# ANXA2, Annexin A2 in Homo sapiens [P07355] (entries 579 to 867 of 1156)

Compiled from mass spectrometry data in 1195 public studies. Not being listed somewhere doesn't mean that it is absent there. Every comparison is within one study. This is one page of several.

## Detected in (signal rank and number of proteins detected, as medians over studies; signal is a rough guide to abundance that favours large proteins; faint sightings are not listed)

  premotor cortex | rank 590 of 3700 (1 study)
  22Rv1 cells | rank 580 of 3500 (5 studies, 220 to 3600)
  brain parenchyma | rank 240 of 570 (1 study)
  aqueous humor | rank 310 of 940 (4 studies, 150 to 370)
  Jurkat cells | rank 820 of 6500 (11 studies, middle half 460 to 1100)
  HEK293 Flp-In cells | rank 940 of 8400 (1 study)
  brain | rank 690 of 4500 (2 studies, 450 to 920)
  feces (microbial community with Homo sapiens) | rank 230 of 500 (4 studies, 77 to 460)
  lymphoma cell lines | rank 1000 of 9100 (1 study)
  NCI-H660 cells | rank 1000 of 9500 (1 study)
  Mast97 cells | rank 990 of 8700 (1 study)
  VCaP cells | rank 940 of 7100 (1 study)
  HEL cells | rank 830 of 5500 (1 study)
  Kasumi-1 cells | rank 740 of 4300 (2 studies, 270 to 1200)
  intervertebral disc | rank 440 of 1400 (1 study)
  OCI-AML2 cells | rank 790 of 4400 (1 study)
  middle temporal gyrus | rank 690 of 3200 (1 study)
  neural progenitor cells | rank 990 of 6500 (4 studies, 330 to 3400)
  iPSC-derived neurons | rank 1000 of 6900 (3 studies, 230 to 1900)
  frontal cortex | rank 830 of 4100 (3 studies, 220 to 890)
  cerebellum | rank 780 of 3500 (2 studies, 670 to 900)
  telencephalic organoids | rank 1100 of 5900 (1 study)
  sensorimotor cortex | rank 800 of 3200 (1 study)
  hippocampal graft (Homo sapiens with Mus musculus) | rank 1300 of 7600 (1 study)
  cerebral cortex | rank 1200 of 6100 (2 studies, 900 to 1500)
  KBM-7 cells | rank 1300 of 7500 (1 study)
  ventricular zone | rank 840 of 2600 (1 study)
  occipital cortex | rank 1100 of 3800 (1 study)
  blood | rank 560 of 950 (1 study)
  temporal lobe | rank 1200 of 3800 (1 study)
  HD-MB03 cells | rank 1300 of 4300 (2 studies, 270 to 2300)
  intervertebral disc (Homo sapiens with Mycobacterium tuberculosis) | rank 720 of 1400 (1 study)
  temporal cortex | rank 1400 of 4800 (2 studies, 1300 to 1400)
  blood plasma | rank 600 of 920 (2 studies, 540 to 660)
  IMR-32 cells | rank 1200 of 3200 (1 study)
  blood platelets | rank 1200 of 3200 (3 studies, 950 to 1600)
  platelets | rank 1400 of 3800 (2 studies, 970 to 1800)
  blood neutrophils | rank 1400 of 3900 (6 studies, 460 to 2000)
  HepG2 cells | rank 2200 of 5800 (13 studies, middle half 1800 to 2800)
  dentate gyrus | rank 2100 of 4900 (1 study)
  VL-17A cells | rank 2400 of 6100 (1 study)
  motor cortex | rank 1700 of 3000 (1 study)
  mammary xenograft tumor (Homo sapiens with Mus musculus) | rank 2800 of 8100 (1 study)
  neurons | rank 2500 of 5800 (1 study)
  MAST109 cells | rank 3100 of 8700 (1 study)
  cortical plate | rank 1700 of 2600 (1 study)
  double-positive cells | rank 2700 of 5800 (1 study)
  prostate cancer cells | rank 3300 of 8400 (2 studies, 13 to 6600)
  KCNR cells | rank 3800 of 8700 (1 study)

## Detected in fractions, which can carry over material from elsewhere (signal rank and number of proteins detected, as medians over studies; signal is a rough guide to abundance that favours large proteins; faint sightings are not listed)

  HIPEC cells, extracellular vesicles (Homo sapiens with Human betaherpesvirus 5) | rank 1 of 2300 (1 study)
  HIPEC cells, extracellular vesicles | rank 1 of 2200 (1 study)
  vascular smooth muscle cells, extracellular vesicles | rank 2 of 3900 (1 study)
  skin fibroblasts, extracellular vesicles | rank 1 of 520 (1 study)
  A549 cells, early endosomes (Homo sapiens with Influenza A virus) | rank 4 of 7400 (1 study)
  myoblasts, membranes | rank 3 of 3000 (1 study)
  MCF10A cells, extracellular vesicles | rank 2 of 1300 (2 studies, 1 to 3)
  lung, extracellular vesicles | rank 3 of 1800 (1 study)
  engineered vascular tissue, soluble extract | rank 7 of 8100 (1 study)
  foreskin fibroblasts, cytoplasm | rank 6 of 5900 (1 study)
  SiHa cells, cytoplasm | rank 4 of 2200 (1 study)
  skin, amyloid fibril extract | rank 4 of 1900 (1 study)
  aortic valve, extracellular vesicles | rank 3 of 900 (1 study)
  PC-3 cells, membranes | rank 7 of 4600 (1 study)
  glioblastoma cells, mitochondria-associated membranes | rank 9 of 7500 (1 study)
  HBEC34-KT cells, culture medium | rank 4 of 1400 (1 study)
  appendix, lysosome-enriched fraction | rank 5 of 2100 (1 study)
  HUVEC, extracellular vesicles (Homo sapiens with Zika virus) | rank 3 of 660 (1 study)
  IMR-90 cells, soluble fraction | rank 10 of 7100 (1 study)
  dermal fibroblasts, microfibrils | rank 2 of 270 (1 study)
  lung, soluble fraction | rank 6 of 2300 (1 study)
  virions (Human betaherpesvirus 5 with Homo sapiens) | rank 8 of 2800 (1 study)
  rhabdomyosarcoma cells, membranes | rank 11 of 4500 (1 study)
  DOK cells, migrasomes | rank 8 of 2300 (1 study)
  iPSC-derived cardiac fibroblast matrix, decellularized extracellular matrix | rank 13 of 5700 (1 study)
  PANC-1 cells, extracellular vesicles | rank 9 of 2500 (1 study)
  HBEC3-KT cells, culture medium | rank 4 of 460 (1 study)
  glioma cells, extracellular vesicles | rank 6 of 980 (1 study)
  CD4+ T cells, cell surface | rank 4 of 420 (1 study)
  carotid atherosclerotic plaque, extracellular vesicles | rank 6 of 980 (2 studies, 3 to 10)
  engineered vascular tissue, ECM-enriched extract (guanidine) | rank 19 of 7800 (1 study)
  MDA-MB-231 cells, extracellular vesicles | rank 8 of 1200 (5 studies, 4 to 59)
  fibroblasts, organelles | rank 19 of 6700 (1 study)
  PC-3 cells, extracellular vesicles | rank 14 of 3600 (1 study)
  monocyte-derived macrophages, cell surface | rank 7 of 890 (1 study)
  glomerulus, cellular fraction | rank 12 of 2300 (1 study)
  fibroblasts, organelles (Homo sapiens with Murine respirovirus) | rank 21 of 6700 (1 study)
  bronchial epithelial cells, mucus | rank 17 of 4000 (1 study)
  HCT116 cells, membranes | rank 16 of 3100 (2 studies, 1 to 31)
  kidney tubulointerstitium, cellular fraction | rank 13 of 2000 (1 study)
  nasal epithelial cells, mucus | rank 19 of 4000 (1 study)
  A549 cells, late endosomes (Homo sapiens with Influenza A virus) | rank 28 of 7200 (1 study)
  HPDE cells, culture medium | rank 15 of 2000 (1 study)
  cerebrospinal fluid, extracellular vesicles | rank 8 of 470 (1 study)
  fibroblasts, nucleus (Homo sapiens with Murine respirovirus) | rank 32 of 6600 (1 study)
  MRC-5 cells, membranes | rank 17 of 1800 (2 studies, 4 to 30)
  RPE1 cells, chromatin | rank 28 of 4600 (1 study)
  fibroblasts, nucleus | rank 37 of 6600 (1 study)
  dermis, salt-extractable matrix | rank 12 of 640 (1 study)
  bronchial epithelial cells, apical secretome | rank 11 of 500 (1 study)
  dental pulp stem cells, culture medium | rank 24 of 2300 (1 study)
  MT-2 cells, extracellular vesicles (Homo sapiens with human T-lymphotropic virus 1) | rank 12 of 570 (1 study)
  brain microvascular endothelial cells, extracellular vesicles | rank 25 of 2200 (2 studies, 5 to 45)
  Ewing sarcoma xenograft tumors, plasma membrane (Homo sapiens with Mus musculus) | rank 24 of 1800 (1 study)
  stem cells from human exfoliated deciduous teeth, culture medium | rank 26 of 2100 (1 study)
  amniotic fluid, extracellular vesicles | rank 40 of 4100 (2 studies, 24 to 55)
  skin, cellular extract | rank 25 of 1500 (1 study)
  HPDE H6c7 cells, culture medium | rank 15 of 510 (1 study)
  fibroblasts, cytosol | rank 52 of 6100 (1 study)
  breast cancer bone metastatic cells, Dact1 condensates | rank 22 of 1100 (1 study)
  palmar fascia, culture medium | rank 8 of 140 (1 study)
  primary NK cells, extracellular vesicles | rank 29 of 1700 (1 study)
  U2OS cells, mitochondria | rank 32 of 2100 (1 study)
  fibroblasts, cytosol (Homo sapiens with Murine respirovirus) | rank 54 of 5900 (1 study)
  A549 cells, cytosol (Homo sapiens with Influenza A virus) | rank 11 of 240 (1 study)
  metastatic melanoma tissue, extracellular vesicles | rank 55 of 6000 (1 study)
  keratinocytes, integrin adhesion complexes | rank 27 of 1500 (1 study)
  pancreatic cancer cell lines, nucleus | rank 40 of 2800 (1 study)
  bone marrow mesenchymal stromal cells, culture medium | rank 34 of 1900 (1 study)
  AGS cells, extracellular vesicles | rank 30 of 1400 (1 study)
  monocytes, cell surface | rank 18 of 500 (1 study)
  bronchoalveolar lavage fluid, depleted of abundant proteins | rank 33 of 1700 (1 study)
  HepG2 cells, mitochondria | rank 33 of 1700 (1 study)
  musculoskeletal amyloidoma, Congo red-positive regions | rank 13 of 260 (1 study)
  HF-TERT fibroblasts, cell surface (Homo sapiens with human cytomegalovirus) | rank 35 of 1700 (1 study)
  BJ fibroblasts, protein aggregates | rank 33 of 1500 (1 study)
  RPE1 cells, DNA-protein cross-links | rank 41 of 2200 (1 study)
  3D airway model, culture medium | rank 7 of 61 (1 study)
  colorectal cancer cell lines, culture medium | rank 58 of 4100 (1 study)
  U2OS cells, nucleus | rank 51 of 3100 (1 study)
  OVCAR-8 cells, cell surface | rank 34 of 1300 (1 study)
  IMR-90 cells, insoluble fraction | rank 82 of 7300 (1 study)
  white matter, extracellular vesicles | rank 57 of 3500 (1 study)
  A549 cells, cytosol | rank 14 of 210 (1 study)
  keratinocytes, culture medium | rank 33 of 1200 (1 study)
  AGS cells, extracellular vesicles (Homo sapiens with Helicobacter pylori) | rank 39 of 1600 (1 study)
  endothelial cell-pericyte junctions, cell-cell junctions | rank 25 of 630 (1 study)
  fibroblasts, virions (human cytomegalovirus with Homo sapiens) | rank 20 of 400 (1 study)
  adipocytes, mitochondria | rank 46 of 2000 (1 study)
  breast fibroblasts, extracellular vesicles | rank 46 of 1900 (1 study)
  HCT116 cells, nucleus | rank 54 of 2500 (2 studies, 18 to 90)
  K562 cells, NP-40-soluble fraction | rank 80 of 5400 (1 study)
  dermis, guanidine-extractable matrix | rank 13 of 140 (1 study)
  786-O cells, extracellular vesicles | rank 30 of 690 (1 study)
  lung microvascular endothelial cells, culture medium | rank 20 of 300 (1 study)
  BxPC-3 cells, extracellular vesicles (Homo sapiens with Rattus norvegicus) | rank 37 of 960 (1 study)
  stomach, ultrafiltrate below 10 kDa | rank 49 of 1700 (1 study)
  A549 cells, culture medium | rank 45 of 1400 (3 studies, 22 to 240)
  placenta, extracellular matrix | rank 40 of 1100 (1 study)
  anterior tibialis tendon, interfascicular matrix | rank 13 of 110 (1 study)
  MDA-MB-231 cells, perchloric acid-soluble fraction | rank 29 of 540 (1 study)
  MRC-5 cells, extracellular vesicles | rank 37 of 860 (2 studies, 6 to 68)
  aortic valve, core matrisome extract | rank 35 of 740 (1 study)
  gastric mucus, mucus | rank 41 of 970 (1 study)
  AsPC-1 cells, culture medium | rank 49 of 1300 (1 study)
  NCCIT cells, membranes | rank 79 of 3400 (1 study)
  brain microvessels, microvessels | rank 55 of 1600 (1 study)
  BxPC-3 cells, extracellular vesicles | rank 82 of 3600 (2 studies, 27 to 140)
  HCC4011 cells, culture medium | rank 40 of 850 (1 study)
  H2228 cells, culture medium | rank 52 of 1300 (1 study)
  Huh7 cells, nucleus | rank 94 of 4200 (1 study)
  N/TERT keratinocytes, cell surface | rank 78 of 2800 (1 study)
  omentum, extracellular matrix | rank 40 of 730 (1 study)
  Caco-2 cells, membranes | rank 76 of 2600 (1 study)
  umbilical cord mesenchymal stem cells, extracellular vesicles | rank 17 of 120 (1 study)
  Achilles tendon, interfascicular matrix | rank 15 of 95 (1 study)
  HCT116 cells, cytoplasm | rank 85 of 3000 (2 studies, 35 to 140)
  pancreatic cancer cell lines, cell surface | rank 95 of 3600 (1 study)
  16HBE14o- cells, extracellular vesicles | rank 46 of 830 (1 study)
  cancer-associated fibroblasts, culture medium | rank 76 of 2300 (2 studies, 64 to 89)
  PNT2 cells, membranes | rank 90 of 3000 (1 study)
  stomach, ultrafiltrate fraction (<10 kDa) | rank 34 of 410 (1 study)
  cerebral organoids, culture medium | rank 15 of 79 (1 study)
  CD14+ monocytes, cell surface | rank 38 of 500 (1 study)
  Huh7 cells, cytoplasm | rank 130 of 5700 (1 study)
  PANC-1 cells, culture medium | rank 70 of 1600 (1 study)
  SUIT-2 cells, culture medium | rank 76 of 1900 (1 study)
  kidney organoids, extracellular matrix | rank 100 of 3500 (1 study)
  HCC4006 cells, culture medium | rank 52 of 850 (1 study)
  foreskin fibroblasts, nucleus | rank 120 of 4500 (1 study)
  U937-derived macrophages, culture medium | rank 24 of 180 (1 study)
  LN-308 cells, culture medium | rank 61 of 1100 (1 study)
  H69AR cells, membranes | rank 54 of 830 (1 study)
  blood vessel organoids, secretome | rank 43 of 510 (1 study)
  MOLM-13 cells, mitochondria | rank 90 of 2100 (1 study)
  salivary pellicle, 3-min pellicle | rank 38 of 350 (1 study)
  brain, extracellular vesicles | rank 100 of 2400 (2 studies, 25 to 180)
  osteochondral explant culture medium, culture medium | rank 44 of 450 (1 study)
  HPDE6-C7 cells, cell-derived extracellular matrix | rank 51 of 570 (1 study)
  mesenchymal stromal cells, extracellular vesicles | rank 100 of 2200 (1 study)
  vascular smooth muscle cells, extracellular matrix | rank 47 of 480 (1 study)
  lung cancer cell lines, culture medium | rank 140 of 4100 (1 study)
  lung, insoluble fraction | rank 82 of 1400 (1 study)
  NCI-H2081 cells, culture medium | rank 84 of 1400 (1 study)
  Caco-2 cells, culture medium | rank 99 of 2000 (1 study)
  HCT116 cells, extracellular vesicles | rank 56 of 630 (1 study)
  articular cartilage explants, culture medium | rank 50 of 460 (1 study)
  NCI-H358 cells in decellularized lung scaffold, extracellular matrix extract (Homo sapiens with Rattus norvegicus) | rank 130 of 3000 (1 study)
  fibroblasts, culture medium | rank 59 of 620 (1 study)
  wound fluid, peptides below 30 kDa | rank 25 of 110 (1 study)
  pancreatic cancer cell lines, culture medium | rank 140 of 2900 (2 studies, 110 to 180)
  ovary, extracellular matrix-enriched fraction | rank 40 of 220 (1 study)
  RPE-1 cells, cell-derived extracellular matrix | rank 94 of 1200 (1 study)
  3D bone model, culture medium | rank 130 of 2300 (1 study)
  plasma cells, cell surface | rank 160 of 3500 (1 study)
  Expi293F cells, extracellular vesicles | rank 150 of 2900 (1 study)
  endometrial stromal cells, culture medium | rank 70 of 620 (1 study)
  HEp3 xenograft tumor, extracellular matrix (Homo sapiens with Mus musculus) | rank 39 of 180 (1 study)
  breast, extracellular matrix | rank 67 of 540 (1 study)
  UM-UC-3 cells, extracellular matrix | rank 74 of 650 (1 study)
  H1650 cells, culture medium | rank 79 of 730 (1 study)
  H1703 cells, culture medium | rank 98 of 1100 (1 study)
  spinal microtissues, culture medium | rank 88 of 830 (1 study)
  MDA-MB-231 cells, culture medium | rank 140 of 2000 (3 studies, 65 to 190)
  medulloblastoma cell lines, extracellular vesicles | rank 43 of 180 (1 study)
  urine, extracellular vesicles | rank 110 of 1200 (8 studies, middle half 49 to 180)
  RPE-1 cells, culture medium | rank 37 of 130 (1 study)
  skin, soluble ECM extract | rank 87 of 700 (1 study)
  T24 cells, extracellular matrix | rank 100 of 880 (1 study)
  HaCaT cells, cell surface | rank 120 of 1100 (1 study)
  B cells, cell surface (Homo sapiens with Human gammaherpesvirus 4) | rank 72 of 410 (1 study)
  B cells, cell surface | rank 70 of 380 (1 study)
  iPSC-derived cortical neurons, insoluble fraction | rank 200 of 3200 (1 study)
  SH-SY5Y cells, mitochondria | rank 200 of 3000 (1 study)
  HEK293T cells, lysosomes | rank 190 of 2700 (1 study)
  U-87 MG cells, extracellular vesicles | rank 53 of 210 (1 study)
  KU812 cells, RNA-binding proteome | rank 140 of 1400 (1 study)
  HFFF-TERT fibroblasts, cell surface | rank 160 of 1900 (2 studies, 45 to 280)
  HEK293F cells, cytoplasm | rank 290 of 5700 (1 study)
  MDA-MB-231 cells, cell surface | rank 82 of 450 (1 study)
  HEK293T cells, microsomes | rank 310 of 6400 (1 study)
  MM.1S cells, cell surface | rank 210 of 2900 (1 study)
  saliva, extracellular vesicles | rank 120 of 900 (2 studies, 60 to 180)
  MCF-7 cells, extracellular vesicles | rank 77 of 370 (3 studies, 22 to 140)
  H1975 cells, culture medium | rank 120 of 920 (2 studies, 57 to 190)
  U2OS cells, chromatin | rank 240 of 3600 (2 studies, 36 to 450)
  breast cancer cell lines, culture medium | rank 160 of 1500 (1 study)
  endometrial tumor, extracellular vesicles | rank 120 of 900 (1 study)
  adipose-derived mesenchymal stem cells, culture medium | rank 69 of 270 (1 study)
  kidney organoids, cellular fraction | rank 270 of 4100 (1 study)
  neuroblastoma xenograft, plasma membrane | rank 280 of 4300 (1 study)
  H3255 cells, culture medium | rank 120 of 840 (1 study)
  H522 cells, culture medium | rank 150 of 1300 (1 study)
  salivary pellicle, pellicle | rank 97 of 450 (1 study)
  glomerulus, extracellular matrix-enriched fraction | rank 150 of 1100 (1 study)
  frontal cortex, sarkosyl-insoluble fraction | rank 120 of 720 (1 study)
  HCA2 fibroblasts, cytosol | rank 81 of 300 (1 study)
  LNCaP cells, extracellular vesicles | rank 290 of 3800 (1 study)
  T cells, extracellular vesicles | rank 110 of 560 (1 study)
  HEK293T cells, mitochondria | rank 260 of 2900 (1 study)
  HNSCC cell lines, culture medium | rank 270 of 3000 (1 study)
  UL3 cells, acid-soluble proteins | rank 91 of 340 (1 study)
  retina, RIPA buffer extract | rank 360 of 4600 (1 study)
  HCT116 cells, mitochondria | rank 230 of 1900 (2 studies, 220 to 240)
  kidney tubulointerstitium, extracellular matrix-enriched fraction | rank 210 of 1500 (1 study)
  Jurkat cells, extracellular vesicles | rank 360 of 4100 (2 studies, 120 to 600)
  NCI-H358 tumoroids, extracellular matrix extract | rank 290 of 2500 (1 study)
  HEK293 cells, culture medium | rank 330 of 2500 (1 study)
  coronary artery endothelial cells, nucleus | rank 230 of 1200 (1 study)
  JEG-3 cells, extracellular vesicles (Homo sapiens with Zika virus) | rank 280 of 1600 (1 study)
  JEG-3 cells, extracellular vesicles | rank 280 of 1600 (1 study)
  retina, lysis buffer extract | rank 510 of 4400 (1 study)
  brain white matter, myelin | rank 610 of 4600 (1 study)
  HEK293 cells, soluble fraction | rank 610 of 4300 (1 study)
  AMO-1 cells, cell surface | rank 550 of 3400 (1 study)
  HEK293 cells, nucleoplasm | rank 550 of 3400 (1 study)
  HEK293T cells, culture medium | rank 380 of 1600 (1 study)
  T128 cells, cell surface | rank 510 of 2800 (1 study)
  SK-BR-3 cells, membranes | rank 510 of 2500 (1 study)
  HEK293F cells, nucleus | rank 750 of 5100 (1 study)
  BLaER1 cells, chromatin | rank 800 of 4800 (1 study)
  angular gyrus, sarkosyl-insoluble fraction | rank 1000 of 7500 (1 study)
  retinal pigment epithelium, mitochondria-enriched fraction | rank 780 of 4100 (1 study)
  fetal cortex cerebroids, cellular CHAPS-soluble fraction | rank 650 of 2700 (1 study)
  fetal cortex cerebroids, insoluble extracellular matrix fraction | rank 720 of 2500 (1 study)
  P493-6 cells, membranes | rank 790 of 2700 (1 study)
  angular gyrus, Sarkosyl-soluble fraction | rank 1000 of 4000 (1 study)
  hippocampus, lysis buffer extract | rank 1100 of 4300 (1 study)
  HEK293 cells, chromatin | rank 1100 of 4500 (1 study)
  K562 cells, lysosomal insoluble fraction | rank 1000 of 3600 (1 study)

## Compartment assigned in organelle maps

  cytoplasm (UniProt gives secreted and extracellular space) | MRC-5 cells, fibroblasts

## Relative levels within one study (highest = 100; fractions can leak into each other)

  thyroid cancer cells 100, pleura cancer cell lines 76, kidney cancer cell lines 73, upper aerodigestive tract cancer cell lines 73, down to prostate cancer cell lines 10
  HBMEC/ciB cells plasma membrane 100, hCMEC/D3 cells plasma membrane 69, HBMEC/ciB cells crude membranes 59, hCMEC/D3 cells crude membranes 38
  fractions of HEK293 cells: plasma membrane 100, crude membranes 6, whole 1, cytosol 1
  HCC70 cells 100, HCC1954 cells 92, HCC1937 cells 89, HCC1187 cells 69, down to LCC2 cells 32
  BT-20 cells 100, HCC1143 cells 90, MDA-MB-157 cells 71, HCC38 cells 61, down to MCF7 cells 28
  HCC1599 cells 100, MDA-MB-231 cells 88, HCC1937 cells 80, MDA-MB-468 cells 61, down to HCC2157 cells 38
  RPMI-7951 cells 100, SK-MEL-3 cells 76, G-361 cells 20, A375 cells 16, down to SH-4 cells 10
  SEM cells 100, TALL-104 cells 94, CCRF-HSB-2 cells 83, TMD5 cells 82, down to COG-LL-355h cells 12
  MDA-MB-231 cells extracellular vesicles 100, MDA-MB-453 cells extracellular vesicles 46, ZR-75 cells extracellular vesicles 41, MCF7 cells extracellular vesicles 17